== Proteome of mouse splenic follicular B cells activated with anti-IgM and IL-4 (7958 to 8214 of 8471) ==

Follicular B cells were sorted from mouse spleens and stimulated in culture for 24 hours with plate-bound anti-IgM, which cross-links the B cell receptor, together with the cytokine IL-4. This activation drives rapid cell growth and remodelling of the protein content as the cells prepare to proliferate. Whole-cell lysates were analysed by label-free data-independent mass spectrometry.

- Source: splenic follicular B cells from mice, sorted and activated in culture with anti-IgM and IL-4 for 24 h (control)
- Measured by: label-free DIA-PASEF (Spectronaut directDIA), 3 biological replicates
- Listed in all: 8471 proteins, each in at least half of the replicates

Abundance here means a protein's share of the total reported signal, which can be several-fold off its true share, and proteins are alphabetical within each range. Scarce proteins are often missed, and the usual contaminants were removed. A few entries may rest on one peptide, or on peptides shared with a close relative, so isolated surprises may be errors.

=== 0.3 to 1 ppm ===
Gene	Accession	Protein name
Acp2	P24638	Lysosomal acid phosphatase
Adrb2	P18762	Beta-2 adrenergic receptor
Akap1	O08715	A-kinase anchor protein 1, mitochondrial
Akr1c13	Q8VC28	Aldo-keto reductase family 1 member C13
Akr1c6	P70694	Estradiol 17 beta-dehydrogenase 5
Alg14	Q9D081	UDP-N-acetylglucosamine transferase subunit ALG14
Ankh	Q9JHZ2	Mineralization regulator ANKH
Ankrd29	A0A3Q4EGJ3	A0A3Q4Ankyrin repeat domain 29
Apba3	O88888	Amyloid-beta A4 precursor protein-binding family A member 3
Arhgap35	Q91YM2	Rho GTPase-activating protein 35
Arl5b	Q9D4P0	ADP-ribosylation factor-like protein 5B
Armcx5	Q3UZB0	Armadillo repeat-containing X-linked protein 5
Art2b	O35975	T-cell ecto-ADP-ribosyltransferase 2
Asxl1	P59598	Polycomb group protein ASXL1
Atmin	Q6P9S1	ATM interactor
Atp6v1g2	Q9WTT4	V-type proton ATPase subunit G 2
B9d1	Q9R1S0	B9 domain-containing protein 1
B9d2	Q3UK10	B9 domain-containing protein 2
Bora	Q8BS90	Protein aurora borealis
Bri3	P28662	Membrane protein BRI3
Camk4	P08414	Calcium/calmodulin-dependent protein kinase type IV
Camkmt	Q3U2J5	Calmodulin-lysine N-methyltransferase
Capsl	Q6P8Y1	Calcyphosin-like protein
Ccdc126	Q8BIS8	Coiled-coil domain-containing protein 126
Ccdc66	Q6NS45	Coiled-coil domain-containing protein 66
Cd27	P41272	CD27 antigen
Cd63	P41731	CD63 antigen
Cd93	O89103	Complement component C1q receptor
Cdc42bpb	Q7TT50	Serine/threonine-protein kinase MRCK beta
Cdhr5	Q8VHF2	Cadherin-related family member 5
Cdk16	Q04735	Cyclin-dependent kinase 16
Ceacam2	Q925P2	Cell adhesion molecule CEACAM2
Cep89	Q9CZX2	Centrosomal protein of 89 kDa
Chic2	Q9D9G3	Cysteine-rich hydrophobic domain-containing protein 2
Chpt1	Q8C025	Cholinephosphotransferase 1
Chtf8	P0CG15	Chromosome transmission fidelity protein 8 homolog
Clec12a	Q504P2	C-type lectin domain family 12 member A
Clic6/Clic5	Q8BHB9	Chloride intracellular channel protein 6
Col6a1	Q04857	Collagen alpha-1(VI) chain
Col6a3	A0A087WS16	A0A087Collagen, type VI, alpha 3
Col9a1	Q05722	Collagen alpha-1(IX) chain
Cox7a1	P56392	Cytochrome c oxidase subunit 7A1, mitochondrial
Cpa1	Q7TPZ8	Carboxypeptidase A1
Crisp3	Q03402	Cysteine-rich secretory protein 3
Csprs	Q99388	Component of Sp100-rs
Ctnnd1	P30999	Catenin delta-1
Ctsl	P06797	Procathepsin L
Cyb561d2	Q9WUE3	Transmembrane reductase CYB561D2
Cyp2d10/Cyp2d26	P24456	Cytochrome P450 2D10
Cyren	Q8BHZ5	Cell cycle regulator of non-homologous end joining
Dcaf17	Q3TUL7	DDB1- and CUL4-associated factor 17
Dcbld1	Q9D4J3	Discoidin, CUB and LCCL domain-containing protein 1
Dclre1b	Q8C7W7	5' exonuclease Apollo
Dcun1d3	Q8K0V2	DCN1-like protein 3
Desi1	Q9CQT7	Desumoylating isopeptidase 1
Dgat1	Q9Z2A7	Diacylglycerol O-acyltransferase 1
Dgcr6	O35347	Protein DGCR6
Dnajc15	Q78YY6	DnaJ homolog subfamily C member 15
Dnajc28	Q8VCE1	DnaJ homolog subfamily C member 28
Dusp2	Q05922	Dual specificity protein phosphatase 2
Dusp7	Q91Z46	Dual specificity protein phosphatase 7
Dynll2	Q9D0M5	Dynein light chain 2, cytoplasmic
Ebi3	O35228	Interleukin-27 subunit beta
Efemp1	Q8BPB5	EGF-containing fibulin-like extracellular matrix protein 1
Ehbp1	Q69ZW3	EH domain-binding protein 1
Elovl6	Q920L5	Very long chain fatty acid elongase 6
Enox2	Q8R0Z2	Ecto-NOX disulfide-thiol exchanger 2
Etfrf1	Q91V16	Electron transfer flavoprotein regulatory factor 1
F13a1	Q8BH61	Coagulation factor XIII A chain
Fads1	Q920L1	Acyl-CoA (8-3)-desaturase
Fam104a	A2A6P4	A2A6Family with sequence similarity 104, member A
Fam13b	Q8K2H3	Protein FAM13B
Fam204a	Q8C6C7	Protein FAM204A
Fam221a	Q8C790	Protein FAM221A
Fam53c	Q8BXQ8	Protein FAM53C
Fancb	Q5XJY6	Fanconi anemia group B protein homolog
Fancc	P50652	Fanconi anemia group C protein homolog
Fancf	E9Q5Z5	Fanconi anemia group F protein
Firrm	Q3TQQ9	FIGNL1-interacting regulator of recombination and mitosis
Fosl2	P47930	Fos-related antigen 2
Furin	P23188	Furin
Galm	Q8K157	Galactose mutarotase
Gem	P55041	GTP-binding protein GEM
Get1	Q8K0D7	Guided entry of tail-anchored proteins factor 1
Gfi1	P70338	Zinc finger protein Gfi-1
Ginm1	Q91WR6	Glycoprotein integral membrane protein 1
Glipr1	Q9CWG1	Glioma pathogenesis-related protein 1
Golm2	Q6P2L7	Protein GOLM2
Gpatch2	Q7TQC7	G patch domain-containing protein 2
Gpr108	Q91WD0	Protein GPR108
Gprasp3	Q6PB60	G protein-coupled receptor associated sorting protein 3
Gpx3	P46412	Glutathione peroxidase 3
Gtf2ird2	Q99NI3	General transcription factor II-I repeat domain-containing protein 2
Gtf3c6	Q9D8P7	General transcription factor 3C polypeptide 6
Hdgfl3	Q9JMG7	Hepatoma-derived growth factor-related protein 3
Hdhd3	Q9CYW4	Haloacid dehalogenase-like hydrolase domain-containing protein 3
Hinfp	Q8K1K9	Histone H4 transcription factor
Hjurp	Q6PG16	Holliday junction recognition protein
Hlx	Q61670	H2.0-like homeobox protein
Ifitm2	Q99J93	Interferon-induced transmembrane protein 2
Igfbp5	Q07079	Insulin-like growth factor-binding protein 5
Il3ra	P26952	Interleukin-3 receptor subunit alpha
Il4	P07750	Interleukin-4
Ing2	Q9ESK4	Inhibitor of growth protein 2
Ip6k2	Q80V72	Inositol hexakisphosphate kinase 2
Ipmk	Q7TT16	Inositol polyphosphate multikinase
Iqce	Q6PCQ0	IQ domain-containing protein E
Itgb3bp	Q9CQ82	Centromere protein R
Jrk	Q60976	Jerky protein
Kank1	E9Q238	KN motif and ankyrin repeat domains 1
Katnbl1	Q9CWJ3	KATNB1-like protein 1
Katnip	Q8C753	Katanin-interacting protein
Kiaa1671	Q8BRV5	Uncharacterized protein KIAA1671
Kif2c	Q922S8	Kinesin-like protein KIF2C
Kif4	P33174	Chromosome-associated kinesin KIF4
Lad1	P57016	Ladinin-1
Lcor	Q6ZPI3	Ligand-dependent corepressor
Lect2	O88803	Leukocyte cell-derived chemotaxin-2
Lef1	P27782	Lymphoid enhancer-binding factor 1
Leprot	O89013	Leptin receptor gene-related protein
Leprotl1	Q9CQ74	Leptin receptor overlapping transcript-like 1
Lime1	Q9EQR5	Lck-interacting transmembrane adapter 1
Lmbr1	Q9JIT0	Limb region 1 protein
Lmo2	P25801	Rhombotin-2
Lrrc28	Q3TX51	Leucine-rich repeat-containing protein 28
Lrrc58	Q3UGP9	Leucine-rich repeat-containing protein 58
Lrrc75a	Q7TSF4	Leucine-rich repeat-containing protein 75A
Lrrcc1	Q69ZB0	Leucine-rich repeat and coiled-coil domain-containing protein 1
Ly6c2	P0CW03	Lymphocyte antigen 6C2
Lysmd4	Q8CC84	LysM and putative peptidoglycan-binding domain-containing protein 4
Maml2	F6U238	F6Mastermind like transcriptional coactivator 2
Map1lc3a	Q91VR7	Microtubule-associated protein 1 light chain 3 alpha
Marchf7	Q9WV66	E3 ubiquitin-protein ligase MARCHF7
Mfsd8	Q8BH31	Major facilitator superfamily domain-containing protein 8
Mlkl	Q9D2Y4	Mixed lineage kinase domain-like protein
Mmadhc	Q99LS1	Cobalamin trafficking protein CblD
Mr1	Q8HWB0	Major histocompatibility complex class I-related protein 1
Mrm2	Q9CPY0	rRNA methyltransferase 2, mitochondrial
Msantd4	Q91YU3	Myb/SANT-like DNA-binding domain-containing protein 4
mt-Co3	P00416	Cytochrome c oxidase subunit 3
Mtfp1	Q9CRB8	Mitochondrial fission process protein 1
Mtrf1	Q8K126	Peptide chain release factor 1, mitochondrial
Mturn	Q8CGA4	Maturin
Myl6b	Q8CI43	Myosin light chain 6B
Naa60	Q9DBU2	N-alpha-acetyltransferase 60
Naip1	Q9QWK5	Baculoviral IAP repeat-containing protein 1a
Nckap5l	Q6GQX2	Nck-associated protein 5-like
Ndel1	Q9ERR1	Nuclear distribution protein nudE-like 1
Neu1	O35657	Sialidase-1
Neu3	Q9JMH7	Sialidase-3
Nfkbil1	O88995	NF-kappa-B inhibitor-like protein 1
Nlk	O54949	Serine/threonine-protein kinase NLK
Nmes1	Q810Q5	Normal mucosa of esophagus-specific gene 1 protein
Nnt	Q61941	NAD(P) transhydrogenase, mitochondrial
Notch1	Q01705	Neurogenic locus notch homolog protein 1
Ntaq1	Q80WB5	Protein N-terminal glutamine amidohydrolase
Nudt1	P53368	Oxidized purine nucleoside triphosphate hydrolase
Orai2	Q8BH10	Protein orai-2
P01664	P01664	Ig kappa chain V-III region CBPC 101
P01675	P01675	Ig kappa chain V-VI region XRPC 44
P2rx7	Q9Z1M0	P2X purinoceptor 7
Paip2b	Q91W45	Polyadenylate-binding protein-interacting protein 2B
Pbk	Q9JJ78	Lymphokine-activated killer T-cell-originated protein kinase
Pdik1l	Q8QZR7	Serine/threonine-protein kinase PDIK1L
Pdss1	Q33DR2	All trans-polyprenyl-diphosphate synthase PDSS1
Peds1	Q99LQ7	Plasmanylethanolamine desaturase 1
Phtf2	Q8CB19	Protein PHTF2
Pigl	Q5SX19	N-acetylglucosaminyl-phosphatidylinositol de-N-acetylase
Pigv	Q7TPN3	GPI alpha-1,6-mannosyltransferase 2
Poglut3	G5E897	Protein O-glucosyltransferase 3
Poli	Q6R3M4	DNA polymerase iota
Polr3gl	Q8R0C0	DNA-directed RNA polymerase III subunit RPC7-like
Pomk	Q3TUA9	Protein O-mannose kinase
Pou6f1	Q07916	POU domain, class 6, transcription factor 1
Pprc1	Q6NZN1	Peroxisome proliferator-activated receptor gamma coactivator-related protein 1
Psen2	Q61144	Presenilin-2
Psmc3ip	O35047	Homologous-pairing protein 2 homolog
Ptp4a1	Q63739	Protein tyrosine phosphatase type IVA 1
Ptpn21	Q62136	Tyrosine-protein phosphatase non-receptor type 21
Qsox1	Q8BND5	Sulfhydryl oxidase 1
Racgap1	Q9WVM1	Rac GTPase-activating protein 1
Rad54l	P70270	DNA repair and recombination protein RAD54-like
Rcan3	Q9JKK0	Calcipressin-3
Relt	Q8BX43	Tumor necrosis factor receptor superfamily member 19L
Rfng	O09009	Beta-1,3-N-acetylglucosaminyltransferase radical fringe
Rmnd5b	Q91YQ7	E3 ubiquitin-protein transferase RMND5B
Rnase4	Q9JJH1	Ribonuclease 4
Rnasek	Q8K3C0	Ribonuclease kappa
Rnf115	Q9D0C1	E3 ubiquitin-protein ligase RNF115
Rnf187	Q8BFX1	E3 ubiquitin-protein ligase RNF187
Rnf19b	A2A7Q9	E3 ubiquitin-protein ligase RNF19B
Rnf6	Q9DBU5	E3 ubiquitin-protein ligase RNF6
Rorc	P51450	Nuclear receptor ROR-gamma
Rpgrip1	Q9EPQ2	X-linked retinitis pigmentosa GTPase regulator-interacting protein 1
Sec22c	Q8BXT9	Vesicle-trafficking protein SEC22c
Septin3	Q9Z1S5	Neuronal-specific septin-3
Sft2d1	Q5SSN7	Vesicle transport protein SFT2A
Sft2d2	Q8VD57	Vesicle transport protein SFT2B
Shisa8	J3QNX5	Protein shisa-8
Sidt1	Q6AXF6	SID1 transmembrane family member 1
Slc17a9	Q8VCL5	Voltage-gated purine nucleotide uniporter SLC17A9
Slc37a1	Q8R070	Glucose-6-phosphate exchanger SLC37A1
Slc38a2	Q8CFE6	Sodium-coupled neutral amino acid symporter 2
Slc39a9	Q8BFU1	Zinc transporter ZIP9
Slc41a2	Q8BYR8	Solute carrier family 41 member 2
Slx1b	Q8BX32	Structure-specific endonuclease subunit SLX1
Smdt1	Q9DB10	Essential MCU regulator, mitochondrial
Smim20	D3Z7Q2	Small integral membrane protein 20
Snx10	Q9CWT3	Sorting nexin-10
Spint2	Q9WU03	Kunitz-type protease inhibitor 2
Spsb2	O88838	SPRY domain-containing SOCS box protein 2
Stimate	Q3UF25	Store-operated calcium entry regulator STIMATE
Svbp	Q99LQ4	Small vasohibin-binding protein
Tbxa2r	P30987	Thromboxane A2 receptor
Tbxas1	P36423	Thromboxane-A synthase
Tcn2	O88968	Transcobalamin-2
Tef	Q9JLC6	Thyrotroph embryonic factor
Tesk2	Q8VCT9	Dual specificity testis-specific protein kinase 2
Timd2	Q8R183	T-cell immunoglobulin and mucin domain-containing protein 2
Tipin	Q91WA1	TIMELESS-interacting protein
Tm7sf2	Q71KT5	Delta(14)-sterol reductase TM7SF2
Tmbim4	Q9DA39	Protein lifeguard 4
Tmtc4	Q8BG19	Protein O-mannosyl-transferase TMTC4
Tnfrsf22	Q9ER62	Tumor necrosis factor receptor superfamily member 22
Tnrc18	Q80WC3	Trinucleotide repeat-containing gene 18 protein
Tomm5	B1AXP6	Mitochondrial import receptor subunit TOM5 homolog
Top1mt	Q8R4U6	DNA topoisomerase I, mitochondrial
Tpcn2	Q8BWC0	Two pore channel protein 2
Tram2	Q924Z5	Translocating chain-associated membrane protein 2
Treml1	Q8K558	Trem-like transcript 1 protein
Trp53inp1	Q9QXE4	Tumor protein p53-inducible nuclear protein 1
Tspan32	Q9JHH2	Tetraspanin-32
Tspyl2	Q7TQI8	Testis-specific Y-encoded-like protein 2
Ttll4	Q80UG8	Tubulin monoglutamylase TTLL4
Ube2e3	P52483	Ubiquitin-conjugating enzyme E2 E3
Ubox5	Q925F4	RING finger protein 37
Ubqln3	Q8C5U9	Ubiquilin-3
Ugt1a7	Q6ZQM8	UDP-glucuronosyltransferase 1A7
Ulk2	Q9QY01	Serine/threonine-protein kinase ULK2
Uqcc5	Q8C1Q6	Ubiquinol-cytochrome c reductase complex assembly factor 5
Usp18	Q9WTV6	Ubl carboxyl-terminal hydrolase 18
Vmn2r116	E9Q6I0	Vomeronasal type-2 receptor 116
Vwf	Q8CIZ8	von Willebrand factor
Xylb	Q3TNA1	Xylulose kinase
Zbtb39	Q6PDK0	Q6MKIAA0352 protein
Zcwpw1	Q6IR42	Zinc finger CW-type PWWP domain protein 1
Zfp3	Q8BLB0	Zinc finger protein 3
Zfp90	Q61967	Zinc finger protein 90
Znf18	Q810A1	Zinc finger protein 18
Znf219	Q6IQX8	Zinc finger protein 219
Znf410	Q8BKX7	Zinc finger protein 410
Znf428	Q8C1M2	Zinc finger protein 428
Znf768	Q8R0T2	Zinc finger protein 768
Znf8	Q8BGV5	Zinc finger protein 8
Zranb1	Q7M760	Ubiquitin thioesterase Zranb1
Zscan20	B2KFW1	Zinc finger and SCAN domain-containing protein 20
Zswim3	Q8CFL8	Zinc finger SWIM domain-containing protein 3